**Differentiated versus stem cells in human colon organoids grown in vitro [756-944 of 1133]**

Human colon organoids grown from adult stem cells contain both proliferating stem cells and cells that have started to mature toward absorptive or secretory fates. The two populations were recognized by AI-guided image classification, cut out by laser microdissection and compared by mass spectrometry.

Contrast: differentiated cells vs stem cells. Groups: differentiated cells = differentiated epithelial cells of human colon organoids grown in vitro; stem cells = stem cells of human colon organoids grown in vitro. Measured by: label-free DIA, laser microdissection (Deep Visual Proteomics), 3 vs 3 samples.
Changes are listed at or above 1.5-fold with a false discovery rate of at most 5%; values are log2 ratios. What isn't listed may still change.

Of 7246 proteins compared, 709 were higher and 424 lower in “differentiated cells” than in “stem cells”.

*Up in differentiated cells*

| Gene name | Name | Log2 ratio |
| --- | --- | --- |
| OPLAH | 5-oxoprolinase | +0.8 |
| SNX4 | Sorting nexin-4 | +0.8 |
| PDXK | Pyridoxal kinase | +0.8 |
| KBTBD11 | Kelch repeat and BTB domain-containing protein 11 | +0.8 |
| TGOLN2 | Trans-Golgi network integral membrane protein 2 | +0.8 |
| MARCKS | Myristoylated alanine-rich C-kinase substrate | +0.8 |
| ARHGAP27 | Rho GTPase-activating protein 27 | +0.8 |
| PGK2 | Phosphoglycerate kinase 2 | +0.8 |
| CRB3 | Protein crumbs homolog 3 | +0.8 |
| OAF | Out at first protein homolog | +0.8 |
| TM9SF3 | Transmembrane 9 superfamily member 3 | +0.8 |
| NGEF | Ephexin-1 | +0.8 |
| F3 | Tissue factor | +0.8 |
| PDLIM1 | PDZ and LIM domain protein 1 | +0.8 |
| HMGCL | Hydroxymethylglutaryl-CoA lyase, mitochondrial | +0.8 |
| NQO1 | NAD(P)H dehydrogenase [quinone] 1 | +0.8 |
| LPIN3 | Phosphatidate phosphatase LPIN3 | +0.8 |
| ENDOD1 | Endonuclease domain-containing 1 protein | +0.8 |
| LDLRAP1 | Low density lipoprotein receptor adapter protein 1 | +0.8 |
| PLEC | Plectin | +0.8 |
| LRATD1 | Protein LRATD1 | +0.8 |
| VILL | Villin-like protein | +0.8 |
| CAPN5 | Calpain-5 | +0.8 |
| ANO10 | Anoctamin-10 | +0.8 |
| AKR7A3 | Aldo-keto reductase family 7 member A3 | +0.8 |
| KIF13B | Kinesin-like protein KIF13B | +0.8 |
| PAPSS2 | Bifunctional 3'-phosphoadenosine 5'-phosphosulfate synthase 2 | +0.8 |
| ETFDH | Electron transfer flavoprotein-ubiquinone oxidoreductase, mitochondrial | +0.8 |
| CYP2S1 | Cytochrome P450 2S1 | +0.8 |
| PDCD6IP | Programmed cell death 6-interacting protein | +0.8 |
| MPZL2 | Myelin protein zero-like protein 2 | +0.8 |
| PKP3 | Plakophilin-3 | +0.8 |
| LRRC1 | Leucine-rich repeat-containing protein 1 | +0.8 |
| ERBB3 | Receptor tyrosine-protein kinase erbB-3 | +0.8 |
| PAFAH2 | Platelet-activating factor acetylhydrolase 2, cytoplasmic | +0.8 |
| MAFF | Transcription factor MafF | +0.8 |
| VMP1 | Vacuole membrane protein 1 | +0.8 |
| HEBP1 | Heme-binding protein 1 | +0.8 |
| PTP4A1 | Protein tyrosine phosphatase type IVA 1 | +0.8 |
| ZDHHC3 | Palmitoyltransferase ZDHHC3 | +0.8 |
| MAL2 | Protein MAL2 | +0.8 |
| SFN | 14-3-3 protein sigma | +0.8 |
| IRF6 | Interferon regulatory factor 6 | +0.8 |
| LRRC75A | Leucine-rich repeat-containing protein 75A | +0.8 |
| EZR | Ezrin | +0.8 |
| ITLN1 | Intelectin-1 | +0.8 |
| PDP2 | [Pyruvate dehydrogenase [acetyl-transferring]]-phosphatase 2, mitochondrial | +0.8 |
| CAPG | Macrophage-capping protein | +0.8 |
| SYTL4 | Synaptotagmin-like protein 4 | +0.8 |
| NEDD9 | Enhancer of filamentation 1 | +0.8 |
| DNAJC5 | DnaJ homolog subfamily C member 5 | +0.8 |
| EPB41L1 | Band 4.1-like protein 1 | +0.8 |
| SLC44A2 | Choline transporter-like protein 2 | +0.8 |
| LDHAL6B | L-lactate dehydrogenase A-like 6B | +0.8 |
| MTM1 | Myotubularin | +0.8 |
| ITGA3 | Integrin alpha-3 | +0.8 |
| CMBL | Carboxymethylenebutenolidase homolog | +0.8 |
| CA12 | Carbonic anhydrase 12 | +0.8 |
| CPA4 | Carboxypeptidase A4 | +0.8 |
| CKMT1A | Creatine kinase U-type, mitochondrial | +0.8 |
| MICALL2 | MICAL-like protein 2 | +0.8 |
| JUNB | Transcription factor JunB | +0.8 |
| TRIM3 | Tripartite motif-containing protein 3 | +0.8 |
| GOLPH3L | Golgi phosphoprotein 3-like | +0.8 |
| DENND4A | C-myc promoter-binding protein | +0.8 |
| SEC24A | Protein transport protein Sec24A | +0.8 |
| PYGM | Glycogen phosphorylase, muscle form | +0.8 |
| SELENOS | Selenoprotein S | +0.8 |
| TMEM238 | Transmembrane protein 238 | +0.8 |
| RABAC1 | Prenylated Rab acceptor protein 1 | +0.8 |
| TAOK3 | Serine/threonine-protein kinase TAO3 | +0.8 |
| STX12 | Syntaxin-12 | +0.8 |
| TJP3 | Tight junction protein ZO-3 | +0.8 |
| DHCR7 | 7-dehydrocholesterol reductase | +0.8 |
| PCDH1 | Protocadherin-1 | +0.8 |
| DDR1 | Epithelial discoidin domain-containing receptor 1 | +0.8 |
| MCU | Calcium uniporter protein, mitochondrial | +0.8 |
| SGK2 | Serine/threonine-protein kinase Sgk2 | +0.8 |
| PLCB3 | 1-phosphatidylinositol 4,5-bisphosphate phosphodiesterase beta-3 | +0.8 |
| FRK | Tyrosine-protein kinase FRK | +0.8 |
| ECHDC1 | Ethylmalonyl-CoA decarboxylase | +0.8 |
| TPM2 | Tropomyosin beta chain | +0.8 |
| ARL6IP5 | PRA1 family protein 3 | +0.8 |
| GLRX | Glutaredoxin-1 | +0.8 |
| CARD9 | Caspase recruitment domain-containing protein 9 | +0.8 |
| PTPRF | Receptor-type tyrosine-protein phosphatase F | +0.8 |
| HHLA2 | HERV-H LTR-associating protein 2 | +0.8 |
| ACADS | Short-chain specific acyl-CoA dehydrogenase, mitochondrial | +0.8 |
| SIDT2 | SID1 transmembrane family member 2 | +0.8 |
| EPS8L1 | Epidermal growth factor receptor kinase substrate 8-like protein 1 | +0.8 |
| TMEM135 | Transmembrane protein 135 | +0.8 |
| TTC38 | Tetratricopeptide repeat protein 38 | +0.8 |
| MYO1E | Unconventional myosin-Ie | +0.8 |
| SHC1 | SHC-transforming protein 1 | +0.8 |
| ATP6V0A1 | V-type proton ATPase 116 kDa subunit a 1 | +0.7 |
| BCL10 | B-cell lymphoma/leukemia 10 | +0.7 |
| BAK1 | Bcl-2 homologous antagonist/killer | +0.7 |
| LRRFIP1 | Leucine-rich repeat flightless-interacting protein 1 | +0.7 |
| HNMT | Histamine N-methyltransferase | +0.7 |
| CES3 | Carboxylesterase 3 | +0.7 |
| SORL1 | Sortilin-related receptor | +0.7 |
| GSDMB | Gasdermin-B | +0.7 |
| SPINT2 | Kunitz-type protease inhibitor 2 | +0.7 |
| EPCAM | Epithelial cell adhesion molecule | +0.7 |
| ACSL3 | Fatty acid CoA ligase Acsl3 | +0.7 |
| EPHX2 | Bifunctional epoxide hydrolase 2 | +0.7 |
| SEC23A | Protein transport protein Sec23A | +0.7 |
| MYORG | Myogenesis-regulating glycosidase | +0.7 |
| ACLY | ATP-citrate synthase | +0.7 |
| CLTCL1 | Clathrin heavy chain 2 | +0.7 |
| ATL3 | Atlastin-3 | +0.7 |
| NDRG2 | Protein NDRG2 | +0.7 |
| GLTP | Glycolipid transfer protein | +0.7 |
| LNPK | Endoplasmic reticulum junction formation protein lunapark | +0.7 |
| CSTB | Cystatin-B | +0.7 |
| SPTB | Spectrin beta chain, erythrocytic | +0.7 |
| ST3GAL4 | CMP-N-acetylneuraminate-beta-galactosamide-alpha-2,3-sialyltransferase 4 | +0.7 |
| C2CD2L | Phospholipid transfer protein C2CD2L | +0.7 |
| ACOT11 | Acyl-coenzyme A thioesterase 11 | +0.7 |
| PFKFB4 | 6-phosphofructo-2-kinase/fructose-2,6-bisphosphatase 4 | +0.7 |
| FER1L6 | Fer-1-like protein 6 | +0.7 |
| IFNGR1 | Interferon gamma receptor 1 | +0.7 |
| GOT1 | Aspartate aminotransferase, cytoplasmic | +0.7 |
| MICAL3 | [F-actin]-monooxygenase MICAL3 | +0.7 |
| APOE | Apolipoprotein E | +0.7 |
| AGMAT | Guanidino acid hydrolase, mitochondrial | +0.7 |
| SDHC | Succinate dehydrogenase cytochrome b560 subunit, mitochondrial | +0.7 |
| LACTB2 | Endoribonuclease LACTB2 | +0.7 |
| ANKS4B | Ankyrin repeat and SAM domain-containing protein 4B | +0.7 |
| SLC39A7 | Zinc transporter SLC39A7 | +0.7 |
| ITGB4 | Integrin beta-4 | +0.7 |
| ITGB2 | Integrin beta-2 | +0.7 |
| SH3BGRL2 | SH3 domain-binding glutamic acid-rich-like protein 2 | +0.7 |
| HSD17B11 | Estradiol 17-beta-dehydrogenase 11 | +0.7 |
| PGRMC2 | Membrane-associated progesterone receptor component 2 | +0.7 |
| SIPA1 | Signal-induced proliferation-associated protein 1 | +0.7 |
| IDH1 | Isocitrate dehydrogenase [NADP] cytoplasmic | +0.7 |
| SNX30 | Sorting nexin-30 | +0.7 |
| TMEM87B | Transmembrane protein 87B | +0.7 |
| NPEPPS | Puromycin-sensitive aminopeptidase | +0.7 |
| CXADR | Coxsackievirus and adenovirus receptor | +0.7 |
| UGT1A8 | UDP-glucuronosyltransferase 1A8 | +0.7 |

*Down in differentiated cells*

| Gene | Description | Log2 ratio |
| --- | --- | --- |
| LGMN | Legumain | -0.6 |
| PCGF2 | Polycomb group RING finger protein 2 | -0.6 |
| CHD4 | Chromodomain-helicase-DNA-binding protein 4 | -0.6 |
| GSTM3 | Glutathione S-transferase Mu 3 | -0.6 |
| MSI2 | RNA-binding protein Musashi homolog 2 | -0.6 |
| RPL7L1 | Ribosomal protein uL30-like | -0.6 |
| PMS1 | PMS1 protein homolog 1 | -0.6 |
| CHAMP1 | Chromosome alignment-maintaining phosphoprotein 1 | -0.6 |
| RRP1B | Ribosomal RNA processing protein 1 homolog B | -0.6 |
| POLB | DNA polymerase beta | -0.6 |
| NOB1 | RNA-binding protein NOB1 | -0.6 |
| UNG | Uracil-DNA glycosylase | -0.6 |
| GAS6 | Growth arrest-specific protein 6 | -0.6 |
| NCAPG | Condensin complex subunit 3 | -0.6 |
| THAP11 | THAP domain-containing protein 11 | -0.6 |
| SEL1L3 | Protein sel-1 homolog 3 | -0.6 |
| POLR3E | DNA-directed RNA polymerase III subunit RPC5 | -0.6 |
| RAI1 | Retinoic acid-induced protein 1 | -0.6 |
| NCAPH | Condensin complex subunit 2 | -0.6 |
| CEP170 | Centrosomal protein of 170 kDa | -0.6 |
| LUC7L | Putative RNA-binding protein Luc7-like 1 | -0.6 |
| DDX47 | Probable ATP-dependent RNA helicase DDX47 | -0.6 |
| DSCC1 | Sister chromatid cohesion protein DCC1 | -0.6 |
| TTI1 | TELO2-interacting protein 1 homolog | -0.6 |
| CHTF18 | Chromosome transmission fidelity protein 18 homolog | -0.6 |
| PHF6 | PHD finger protein 6 | -0.6 |
| VGLL4 | Transcription cofactor vestigial-like protein 4 | -0.6 |
| POLR3D | DNA-directed RNA polymerase III subunit RPC4 | -0.6 |
| CBX1 | Chromobox protein homolog 1 | -0.6 |
| CHLSN | Protein cholesin | -0.6 |
| RPS19BP1 | Active regulator of SIRT1 | -0.6 |
| VAMP5 | Vesicle-associated membrane protein 5 | -0.6 |
| HPF1 | Histone PARylation factor 1 | -0.6 |
| DDX56 | Probable ATP-dependent RNA helicase DDX56 | -0.6 |
| NSMCE3 | Non-structural maintenance of chromosomes element 3 homolog | -0.6 |
| TOP2B | DNA topoisomerase 2-beta | -0.6 |
| NBEAL2 | Neurobeachin-like protein 2 | -0.6 |
| MTA1 | Metastasis-associated protein MTA1 | -0.6 |
| CBX4 | E3 SUMO-protein ligase CBX4 | -0.6 |
| NEK9 | Serine/threonine-protein kinase Nek9 | -0.6 |
| INTS9 | Integrator complex subunit 9 | -0.6 |
| PSMG2 | Proteasome assembly chaperone 2 | -0.6 |
| NOL12 | Nucleolar protein 12 | -0.6 |
| LUC7L2 | Putative RNA-binding protein Luc7-like 2 | -0.6 |
| ARID5B | AT-rich interactive domain-containing protein 5B | -0.6 |
| NSD2 | Histone-lysine N-methyltransferase NSD2 | -0.6 |
| ZNF468 | Zinc finger protein 468 | -0.6 |